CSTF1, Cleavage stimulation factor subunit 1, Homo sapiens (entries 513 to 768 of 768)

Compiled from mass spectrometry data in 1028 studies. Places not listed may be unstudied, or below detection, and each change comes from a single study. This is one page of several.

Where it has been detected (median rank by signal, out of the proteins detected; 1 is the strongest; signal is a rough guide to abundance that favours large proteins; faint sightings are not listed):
- activated CD4+ T cells	#2100 of 3400 (1 study)
- kidney endothelial cells	#3300 of 8500 (1 study)
- lung endothelial cells	#3300 of 8500 (1 study)
- dermal fibroblasts	#2700 of 5800 (6 studies, 1900 to 3500)
- skin fibroblasts	#2400 of 4500 (6 studies, 2100 to 3700)
- cardiac organoids	#2600 of 5200 (2 studies, 2400 to 2800)
- urothelial tumoroids	#2200 of 3800 (1 study)
- BeWo b30 cells	#2100 of 3400 (1 study)
- iPSC-derived cortical neurons	#2700 of 5500 (2 studies, 2300 to 3000)
- cardiac endothelial cells	#3300 of 8400 (1 study)
- MM.1S cells	#2700 of 5600 (8 studies, middle half 2200 to 3000)
- pancreas	#2800 of 6200 (3 studies, 2000 to 3200)
- adrenal gland	#3000 of 6900 (2 studies)
- SiHa cells (Homo sapiens with Human papillomavirus type 16)	#2300 of 3900 (1 study)
- esophagus	#2800 of 5900 (2 studies, 2400 to 3100)
- aortic endothelial cells	#3400 of 8600 (1 study)
- HFF-1 cells	#2700 of 5400 (3 studies, 2300 to 3200)
- cardiac microtissues	#1900 of 2800 (1 study)
- jejunal enterocytes	#2900 of 6200 (1 study)
- colon cancer cells	#2900 of 6100 (1 study)
- hepatic progenitor cells	#2100 of 3400 (1 study)
- ovarian carcinoma	#2400 of 4400 (1 study)
- umbilical vein endothelial cells	#2800 of 5900 (3 studies, 1800 to 3300)
- AsPC-1 cells	#2700 of 5300 (2 studies, 1600 to 3700)
- DAOY cells	#2800 of 5900 (2 studies, 2800 to 2900)
- breast	#3000 of 6600 (2 studies, 2800 to 3200)
- pheochromocytoma cells	#2200 of 3600 (1 study)
- induced regulatory T cells	#2200 of 3500 (1 study)
- THP-1 cells (Homo sapiens with Mycobacterium marinum)	#2100 of 3100 (1 study)
- colorectal tumor	#2900 of 6100 (3 studies, 2600 to 3900)
- IMR-32 cells	#2100 of 3200 (1 study)
- liver metastasis	#3100 of 7000 (1 study)
- blood outgrowth endothelial cells	#3400 of 8300 (1 study)
- skin-derived mast cells	#2400 of 4100 (1 study)
- liver	#2600 of 4800 (5 studies, 2100 to 4300)
- CaOV3 cells	#2700 of 5000 (1 study)
- Panc 10.05 cells	#2800 of 5500 (1 study)
- placental villi (Homo sapiens with Zika virus)	#2200 of 3200 (1 study)
- AMO-1 cells	#2800 of 5300 (1 study)
- iPSC-derived neuronal cells	#3300 of 7600 (1 study)
- tumor	#3000 of 6200 (1 study)
- skeletal muscle fibers	#2200 of 3200 (1 study)
- 1BR3-hTERT cells	#3300 of 7400 (1 study)
- HFFF2 cells (Homo sapiens with Human betaherpesvirus 5)	#3200 of 6800 (1 study)
- endometrium	#2400 of 4000 (1 study)
- liver endothelial cells	#3600 of 8400 (1 study)
- differentiated neurons	#2200 of 3200 (1 study)
- dental pulp stem cells	#2600 of 4400 (1 study)
- adipose-derived stem cells	#2200 of 3100 (1 study)
- monocyte-derived mature dendritic cells	#2400 of 3900 (1 study)
- peripheral blood mononuclear cells	#3000 of 6100 (4 studies, 1200 to 3200)
- placental villi	#2200 of 3200 (1 study)
- LM2 cells	#3300 of 7400 (1 study)
- glioblastoma cells	#3100 of 6400 (5 studies, 1100 to 5400)
- fibroblasts (Homo sapiens with Murine respirovirus)	#3300 of 7300 (1 study)
- telencephalic organoids	#3000 of 5900 (1 study)
- T2 cells	#2700 of 4700 (1 study)
- endothelial colony forming cells	#3600 of 8300 (1 study)
- iPSC-derived macrophages	#3400 of 7200 (2 studies, 3100 to 3700)
- cortical organoids	#2800 of 4900 (4 studies, 2300 to 2900)
- OKF6/TERT1 cells	#2600 of 4100 (1 study)
- exocrine pancreas parenchyma	#3100 of 5900 (1 study)
- MRC-5 cells (Homo sapiens with Simian adenovirus Y25 with Severe acute respiratory syndrome coronavirus 2)	#3100 of 5900 (1 study)
- stratum corneum	#2400 of 3500 (1 study)
- lung	#3100 of 5800 (5 studies, 1800 to 3800)
- blood neutrophils	#2700 of 4400 (4 studies, 1400 to 3100)
- coronary artery smooth muscle cells	#2600 of 4000 (1 study)
- diffuse intrinsic pontine glioma cells	#2500 of 3800 (1 study)
- brain	#3300 of 6300 (1 study)
- pancreatic tumor	#3800 of 8200 (2 studies, 2900 to 4600)
- neutrophils	#2900 of 5000 (1 study)
- pelvis	#3100 of 5400 (1 study)
- craniopharyngioma	#2500 of 3600 (1 study)
- cardiac fibroblasts	#2600 of 3900 (1 study)
- hepatocytes	#3000 of 5200 (2 studies, 2700 to 3300)
- thoracic aorta	#3400 of 6800 (1 study)
- jejunal mucosa	#3400 of 6400 (1 study)
- brain organoids (Homo sapiens with Oropouche virus)	#3000 of 5200 (1 study)
- skin	#3000 of 5000 (4 studies, 2000 to 3700)
- MRC-5 cells	#3300 of 5900 (1 study)
- organotypic epidermis	#3500 of 6700 (1 study)
- myotubes	#2900 of 4800 (1 study)
- vertebra	#3200 of 5700 (1 study)
- cholangiocytes	#3700 of 7500 (1 study)
- VL-17A cells	#3400 of 6100 (1 study)
- valve interstitial cells	#3800 of 7600 (1 study)
- colon mucosa	#3100 of 4900 (1 study)
- RPTEC/TERT1 cells	#2800 of 4000 (1 study)
- MEL202 R625G-DEG cells	#3900 of 7900 (1 study)
- metastatic pancreatic ductal adenocarcinoma tumor	#3700 of 7000 (1 study)
- mesangial cells	#3700 of 6800 (1 study)
- JJN-3 cells	#4200 of 8400 (1 study)
- A1847 cells	#3000 of 4400 (1 study)
- MDA-MB-231-LM2 cells	#3400 of 5600 (1 study)
- NCI-H929 cells	#4200 of 8500 (1 study)
- cultured breast cell line	#3900 of 6900 (1 study)
- soleus muscle	#3500 of 5800 (1 study)
- low-grade serous ovarian carcinoma cell lines	#3400 of 5500 (1 study)
- LX-2 cells	#4000 of 7300 (2 studies, 3400 to 4700)
- intestinal epithelial cell monolayers	#3500 of 5500 (1 study)
- HFFF2 cells	#3900 of 6700 (1 study)
- intestinal organoid monolayers (Homo sapiens with microbial community)	#3800 of 6300 (1 study)
- kidney tubules	#3400 of 5000 (1 study)
- renal proximal tubular epithelial cells (Homo sapiens with BK polyomavirus)	#4300 of 7500 (1 study)
- renal proximal tubular epithelial cells	#4300 of 7500 (1 study)
- kidney	#3700 of 5400 (2 studies, 2900 to 4400)
- HFFF-TERT fibroblasts (Homo sapiens with human cytomegalovirus)	#4500 of 7300 (1 study)
- kidney cortex	#4200 of 6200 (1 study)
- white matter	#4400 of 6900 (1 study)
- colon goblet cells	#4400 of 6800 (1 study)
- synovial membrane	#4500 of 7000 (1 study)
- urothelial cells	#4700 of 7500 (1 study)
- proximal tubular epithelial cells	#4400 of 6400 (1 study)
- urothelial cells (Homo sapiens with BK polyomavirus)	#4800 of 7500 (1 study)
- hippocampal graft (Homo sapiens with Mus musculus)	#4800 of 7600 (1 study)
- prefrontal cortex	#5800 of 8500 (1 study)

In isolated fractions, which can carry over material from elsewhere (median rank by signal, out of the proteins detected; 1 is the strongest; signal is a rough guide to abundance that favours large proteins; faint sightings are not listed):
- HEK293 cells, nucleoplasm	#380 of 4000 (1 study)
- HEK293F cells, nucleus	#450 of 5100 (1 study)
- LS1034 cells, culture medium	#500 of 5700 (1 study)
- HAP1 cells, nucleus	#350 of 2400 (1 study)
- MDA-MB-231 cells, nucleus	#520 of 4600 (1 study)
- KBM-7 cells, chromatin	#450 of 3200 (1 study)
- REH cells, nucleus	#300 of 1400 (1 study)
- U2OS cells, microtubule-enriched residue	#450 of 2800 (1 study)
- SW480 cells, culture medium	#620 of 5100 (1 study)
- U2OS cells, nucleus	#500 of 3100 (1 study)
- HCT116 cells, nucleus	#470 of 2700 (3 studies, 450 to 610)
- BEAS-2B cells, nucleus	#550 of 3600 (1 study)
- SU-DHL-5 cells, chromatin	#540 of 3400 (1 study)
- foreskin fibroblasts, nucleus	#620 of 4500 (1 study)
- HEK293 cells, chromatin	#630 of 4500 (1 study)
- IMR-90 cells, insoluble fraction	#820 of 7300 (1 study)
- HEK293 cells, Sarkosyl-soluble fraction	#570 of 3300 (1 study)
- Huh7 cells, nucleus	#700 of 4200 (1 study)
- Jurkat cells, nucleus	#490 of 1900 (1 study)
- naive pluripotent stem cells, chromatin	#910 of 5600 (1 study)
- PC-3 cells, extracellular vesicles	#750 of 3600 (1 study)
- colorectal cancer organoids, culture medium	#820 of 3700 (1 study)
- IMR-90 cells, soluble fraction	#1100 of 7100 (1 study)
- LNCaP cells, extracellular vesicles	#870 of 3800 (1 study)
- RPE1 cells, chromatin	#1100 of 4600 (1 study)
- fibroblasts, nucleus	#1400 of 6600 (1 study)
- fibroblasts, nucleus (Homo sapiens with Murine respirovirus)	#1400 of 6600 (1 study)
- K562 cells, NP-40-soluble fraction	#1300 of 5400 (1 study)
- rhabdomyosarcoma cells, membranes	#1300 of 4500 (1 study)
- HBEC34-KT cells, culture medium	#1500 of 5000 (1 study)
- glioblastoma cells, mitochondria-associated membranes	#2000 of 7500 (1 study)

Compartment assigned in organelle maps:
- nucleus	U2OS cells, NCI-H1975 cells, NCI-H2009 cells, NCI-H727 cells, Flp-In 293 cells, liver, HEK293 cells, SGBS preadipocytes, iNeurons, CFBE41o- cells

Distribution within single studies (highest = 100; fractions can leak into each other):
- bone cancer cell lines 100, upper aerodigestive tract cancer cell lines 82, esophagus cancer cell lines 79, endometrium cancer cell lines 78, down to kidney cancer cell lines 46
- embryoid bodies 100, induced pluripotent stem cells 94, foreskin fibroblasts 55
- 2102Ep cells 100, embryonic stem cells 85, foreskin fibroblasts 40
- fractions of trophectoderm stem cells: nanovesicles 100, whole 48
- HLF cells 100, HuH-1 cells 86, SNU-182 cells 83, HLE cells 77, down to PLC/PRF/5 cells 45
- MIA PaCa-2 cells 100, PANC-1 cells 63, SW1990 cells 61, Panc 10.05 cells 55, down to AsPC-1 cells 34
- HLF cells 100, HuH-1 cells 86, SNU-182 cells 84, PH5CH-LTm cells 79, down to PLC/PRF/5 cells 45
- IGROV1 cells 100, ES-2 cells 98, OVSAHO cells 92, NIH:OVCAR-3 cells 90, down to CaOV3 cells 43
- fractions of neural stem cells: nucleus 100, whole 33, cytosol 28
- fractions of HEK293T cells: whole 100, microsomes 75, REEP5-positive ER membrane vesicles 41
- fractions of MDA-MB-231 cells: large extracellular vesicles 100, small extracellular vesicles 74, motile vesicles 29, blebbisomes 27

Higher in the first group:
- human A549 lung carcinoma cells (lysate) | actinomycin D + nutlin-3a vs untreated | 3.3x (n=3)
- human A549 lung carcinoma cells | 4 Gy ionizing radiation vs unirradiated, both control siRNA | 1.6x (n=3)
- brain organoids derived from human induced pluripotent stem cells | prototypic OROV BeAn infection vs mock | 1.5x (n=3)
- colon tissue of patients with metastatic colorectal cancer | primary colorectal carcinoma vs normal adjacent mucosa | 2.1x (n=4)
- colon tissue from colorectal cancer patients | colorectal cancer tumor vs adjacent normal tissue | 1.5x (n=45)
- hepatic progenitor cells (day 9 of differentiation) derived from human embryonic stem cells | HNF4A DNA-binding domain deletion vs wild type, at day 9 | 1.9x (n=4)
- human HT-29 colorectal adenocarcinoma cells | 25 µM mitragynine (24 h) vs DMSO vehicle | 1.6x (n=5)
- human HT-29 colorectal adenocarcinoma cells | 50 µM mitragynine (24 h) vs DMSO vehicle | 1.6x (n=5)
- human induced pluripotent stem cells 201B7 vs human dermal fibroblasts HDF1388 in culture | iPSC 201B7 vs parental dermal fibroblasts | 1.9x (n=3)
- human Ff-I01 iPSCs differentiated into hepatocyte-like cells in 2D culture | day 7 of differentiation vs day 0 iPSCs | 1.5x (n=3)
- liver tissue from patients with hepatocellular carcinoma | hepatocellular carcinoma tumor vs adjacent non-tumor tissue | 3.4x (n=124)
- liver tissue of hepatocellular carcinoma patients | hepatocellular carcinoma tumor vs matched adjacent non-tumor tissue | 2x (n=8)
- formalin-fixed paraffin-embedded liver tissue from patients with hepatocellular carcinoma | lymphocyte-rich hepatocellular carcinoma vs adjacent normal tissue | 2.4x (n=13)
- primary non-small cell lung tumours from patients | squamous cell carcinoma vs adenocarcinoma | 1.5x (n=24)
- human MDA-MB-231 breast cancer cells vs human MCF-10A breast epithelial cells | MDA-MB-231 triple-negative breast cancer cells vs non-tumorigenic MCF-10A cells | 1.7x (n=9)
- extracellular vesicles secreted by human MOLM-14 acute myeloid leukemia cells | 100 nM crenolanib vs DMSO control | 1.5x (n=3)
- extracellular vesicles secreted by human MOLM-14 acute myeloid leukemia cells | 10 nM crenolanib plus 50 nM HPI-1 vs DMSO control | 1.5x (n=3)
- in vitro polarized macrophages derived from blood monocytes of healthy donors | M1 polarization (LPS + IFN-gamma) vs M2 polarization (IL-4 + IL-13) | 1.8x (n=3)

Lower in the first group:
- human 22Rv1 prostate cancer cells vs human RWPE-1 benign prostate epithelial cells | 22Rv1 prostate cancer cells vs benign RWPE-1 cells, both in MEM | 1.8x (n=3)
- 10-week cortical organoids differentiated from human induced pluripotent stem cells vs human induced pluripotent stem cells (UCLiOO017-A-1 line) | cortical organoids (IDMA medium) vs undifferentiated iPSCs | 2.6x (n=3)
- 10-week cortical organoids differentiated from human induced pluripotent stem cells vs human induced pluripotent stem cells (UCLiOO017-A-1 line) | cortical organoids (BrainPhys medium) vs undifferentiated iPSCs | 3.7x (n=3)
- conditioned medium of human DiFi colorectal cancer cells | 3D bioreactor vs 2D plate culture, supermeres | quantified only in Supermere 2D (n=3)
- human induced pluripotent stem cells undergoing hepatogenic differentiation | day 12 of hepatogenic differentiation vs day 0 undifferentiated | 2x (n=4)
- human induced pluripotent stem cells undergoing hepatogenic differentiation | day 12 of HC3X differentiation vs day 0 undifferentiated | 2.4x (n=4)
- human induced pluripotent stem cells undergoing hepatogenic differentiation | day 20 of HC3X differentiation vs day 0 undifferentiated | 2.4x (n=4)
- human hTERT RPE-1 retinal pigment epithelial cells | ionizing radiation-induced senescence vs proliferating cells | 1.8x (n=4)
- human hiPSC-derived Ngn2-induced neurons vs human hiPSCs | Ngn2-induced neurons (18 days) vs hiPSCs | 2.4x (n=2)
- H9 human embryonic stem cells differentiating into induced neurons by NGN2 induction | day 8 vs day 0 of neuronal differentiation | 1.3x (n=2)
- H9 human embryonic stem cells differentiating into induced neurons by NGN2 induction | day 10 vs day 0 of neuronal differentiation | 1.4x (n=2)
- H9 human embryonic stem cells differentiating into induced neurons by NGN2 induction | day 12 vs day 0 of neuronal differentiation | 1.4x (n=2)
- human iPSC-derived NGN2-induced glial-free excitatory neurons (igNeurons) differentiated from iPSCs | 9 days of differentiation vs undifferentiated iPSCs | 1.8x (n=3)
- human iPSC-derived NGN2-induced glial-free excitatory neurons (igNeurons) differentiated from iPSCs | day 40 neurons vs undifferentiated iPSCs | 5.2x (n=3)
- human iPSC-derived cells carrying doxycycline-inducible NGN2, cultured feeder-free | day 7 of neuronal induction vs undifferentiated iPSCs | 1.9x (n=3)
- human iPSC-derived cells carrying doxycycline-inducible NGN2, cultured feeder-free | day 14 of neuronal induction vs undifferentiated iPSCs | 2.4x (n=3)
- human iPSC-derived cardiomyocytes | day 60 vs day 5 of maturation, cTnC D65A mutant | 1.9x (n=3)
- human iPSC-derived endothelial cells vs human induced pluripotent stem cells | iPSC-derived endothelial cells (day 21) vs undifferentiated iPSCs | 2.1x (n=3)
- human KOLF2.1J iPSCs differentiated into neurons in culture | day 10 of neuronal differentiation vs undifferentiated iPSCs | 1.7x (n=5)
- human KOLF2.1J iPSCs differentiated into neurons in culture | day 14 of neuronal differentiation vs undifferentiated iPSCs | 2x (n=5)
- human KOLF2.1J iPSCs differentiated into neurons in culture | day 21 of neuronal differentiation vs undifferentiated iPSCs | 2.5x (n=5)
- human KOLF2.1J iPSCs differentiated into neurons in culture | day 28 of neuronal differentiation vs undifferentiated iPSCs | 2.9x (n=5)
- human jejunal enteroids derived from adult stem cells | apical-out suspension culture vs Matrigel culture, both in differentiation medium for 6 days | 2.4x (n=4)
- human MDA-MB-231 breast cancer cells | palbociclib (7 days) vs DMSO, in serum-containing medium | 1.4x (n=2)
- human MDA-MB-231 breast cancer cells | palbociclib (7 days) vs DMSO, serum-free medium for the last 24 h | 1.4x (n=3)
- human MDA-MB-231 triple-negative breast cancer cells | radioresistant vs parental (radiosensitive) | 1.6x (n=3)
- human OV231 ovarian cancer cells | wheldone (1 µM, 24 h) vs DMSO | 1.5x (n=3)
- human PC3 prostate cancer cells vs human RWPE-1 benign prostate epithelial cells | PC3 prostate cancer cells vs benign RWPE-1 cells, both in MEM | 1.7x (n=3)
- human ReNcell neural stem cells differentiated into neurons | day 8 vs day 0 of neuronal induction, 2D culture | 1.5x (n=2)
- human ReNcell neural stem cells differentiated into neurons | day 18 vs day 0 of neuronal induction, 2D culture | 1.7x (n=2)
- human SH-SY5Y neuroblastoma cells | retinoic acid (7 days) vs vehicle | 1.8x (n=3)

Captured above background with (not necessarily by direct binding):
- RNA pull-downs from nuclear extract of human cultured cells | modified AMANZI A RNA pull-down vs sense control RNA pull-down | 3.7x (n=3)
- streptavidin pull-downs from human cultured cells expressing BirA*-Flag fusions | PHB2-BirA*-Flag pull-down vs BirA*-Flag alone | 4.4x (n=3)
- streptavidin pull-downs of biotinylated nuclear proteins from human HCT116 cells | RBM42-APEX2 pull-down vs parental control without APEX2, both etoposide-treated | quantified only in RBM42-APEX2 etoposide (n=3)
- streptavidin pull-downs from human HCT116 cells | RPN11-tag pull-down vs untagged wild-type control, both crosslinked | 2.8x (n=2)
- streptavidin pull-downs from human HCT116 cells | RPN11-biotin pull-down vs untagged wild-type control, not crosslinked | 3.4x (n=2)
- co-immunoprecipitations from human HEK293 cells | PLPBP co-immunoprecipitation vs control IgG | 53x (n=4)
- anti-GFP chromatin pull-downs from human HEK293T cells with doxycycline-induced GFP-tagged protein | ZBTB7A-GFP pull-down vs GFP alone | quantified only in ZBTB7A-GFP (n=2)
- streptavidin pull-downs of biotinylated proteins from human HEK293T cells expressing BioID-Myc constructs | BioID-Myc-EYA4 pull-down vs BioID-Myc alone | 2.8x (n=4)
- anti-FLAG pull-downs from human HEK293T cells transfected with FLAG-tagged YARS1 vs anti-FLAG pull-downs from human HEK293T cells transfected with FLAG tag only | FLAG-YARS1 pull-down vs FLAG tag alone | quantified only in FLAG-YARS1 (n=3)
- anti-HA pull-downs from human HEK293T cells | HA-NS1 (F103/M106, G184) pull-down vs untransfected control | quantified only in NS1 FM/G (n=4)
- anti-HA pull-downs from human HEK293T cells | full-length HA-NS1 (F103/M106, G184) pull-down vs untransfected control | quantified only in NS1 R/FM/G (n=4)
- anti-FLAG pull-downs from human HEK293T cells | NUDT5-3xFlag pull-down vs untagged control pull-down | 3.5x (n=3, technical repeats)
- anti-FLAG pull-downs from human HEK293T cells | NUDT5 Y74F-3xFlag pull-down vs untagged control pull-down | 2.5x (n=3, technical repeats)
- anti-menin immunoprecipitation from human Hs 578T cells | anti-menin IP vs beads without antibody | 29x (n=3)
- RNA affinity purifications with NEAT1 5' probes from nuclei of human MCF7 cells vs RNA affinity purifications with control LINC00698 probes from nuclei of human MCF7 cells | NEAT1 probe pull-down vs control LINC00698 probe pull-down, untreated cells | 4.6x (n=3)
- RNA affinity purifications with NEAT1 5' probes from nuclei of human MCF7 cells vs RNA affinity purifications with control LINC00698 probes from nuclei of human MCF7 cells | NEAT1 probe pull-down vs control LINC00698 probe pull-down, Nutlin-3a-treated cells | 7.2x (n=3)
- RNA affinity purifications with NEAT1 5' probes from nuclei of human MCF7 cells vs RNA affinity purifications with control LINC00698 probes from nuclei of human MCF7 cells | NEAT1 probe pull-down vs control LINC00698 probe pull-down, hydroxyurea-treated cells | 6.4x (n=3)
- RIME pull-downs from human MCF-7 cells | ERα pull-down vs IgG, both dTRIM24-treated | 2.2x (n=4)
- RIME pull-downs from human MCF7 cells | anti-ER pull-down vs rabbit IgG, both DMSO-treated | 2.6x (n=4)
- RIME pull-downs from human MCF7 cells | anti-ER pull-down vs rabbit IgG, both Nutlin-treated | 2.7x (n=4)
- anti-IgG, anti-CXXC1 and anti-SETD1 immunoprecipitations from human multiple myeloma cells | CXXC1 pull-down vs IgG control | 18x (n=4)
- anti-HA pull-downs of the chromatin fraction from human U2OS SPT6-AID cells | HA-RPB3 pull-down vs untagged control pull-down | 3.6x (n=3)
- immunoprecipitates from human U2OS cells | anti-SUMO2/3 IP vs control IgG IP, in SENP3 knockout cells | 2.3x (n=3)
- streptavidin pull-downs from human U2OS Flp-In T-REx cells expressing TurboID fusions, induced with tetracycline for 24 h | TurboID-TAp53β pull-down vs TurboID alone | 9.1x (n=3)
- streptavidin pull-downs from human U2OS Flp-In T-REx cells expressing TurboID fusions, induced with tetracycline for 24 h | TurboID-Δ133p53α pull-down vs TurboID alone | 4.3x (n=3)
- streptavidin pull-downs from human U2OS Flp-In T-REx cells expressing TurboID fusions, induced with tetracycline for 24 h | TurboID-Δ133p53β pull-down vs TurboID alone | 2.3x (n=3)
- streptavidin pull-downs from human U2OS Flp-In T-REx cells expressing TurboID fusions, induced with tetracycline for 24 h | TurboID-Δ40p53α pull-down vs TurboID alone | 5.4x (n=3)

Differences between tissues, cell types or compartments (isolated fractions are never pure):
- Homo sapiens | embryonal carcinoma cells vs foreskin fibroblasts | 2.6x higher (n=3)
- Homo sapiens | primary adipocytes vs stromal vascular fraction | 2.1x lower (n=7)
- Homo sapiens CD4+ T cells | nucleus vs cytosol, resting cells | 4.2x higher (n=3)
- cortical brain tissue of healthy adult humans | isolated cerebral vessels vs bulk cortical tissue | 3.1x higher (n=4)
- Homo sapiens cultured cells | nucleus vs cytoplasm in mock-infected cells | 12x higher (n=4)
- conditioned medium of human DiFi colorectal cancer cells | supermeres vs extracellular vesicle pellet, 3D culture | quantified only in EV pellet 3D (n=3)
- Homo sapiens | embryonic stem cells vs foreskin fibroblasts | 2.2x higher (n=3)
- Homo sapiens | fibroblasts vs iPSCs | 1.7x lower (n=3)
- Homo sapiens foreskin fibroblasts | nuclear vs cytoplasmic fraction, mock-infected | 19x higher (n=3)
- Homo sapiens HEK293F cells | nuclear fraction vs cytoplasmic fraction | 11x higher (n=4)
- human HEK293T cells expressing cleavable epitope-tagged REEP5 | microsomes vs cell lysate | 1.4x lower (n=3)
- human HEK293T cells expressing cleavable epitope-tagged SEC61b | microsomes vs cell lysate | 1.5x lower (n=3)
- Homo sapiens | HUVECs vs iPSCs | 2.2x lower (n=3)
- Homo sapiens iPSC-derived cortical neurons | neurites vs somata, wild-type ZNF804A | 2.1x lower (n=5)
- Homo sapiens | liver sinusoidal endothelial cells vs hepatocytes | 1.8x higher (n=3)
- extracellular vesicles from human MDA-MB-231 breast cancer cells | MoVes vs small EVs | 2.5x lower (n=3)
- human neural stem cells | nucleus vs whole cell input | 2.7x higher (n=4)
- human neural stem cells | nucleus vs cytosol | 3.4x higher (n=4)
- Homo sapiens | RKO cells vs iPSCs | 1.5x lower (n=3)
- Homo sapiens | SCC-25 cells vs HSC-6 cells | 1.5x lower (n=3)
- Homo sapiens | whole adipose tissue vs stromal vascular fraction | 1.6x lower (n=7)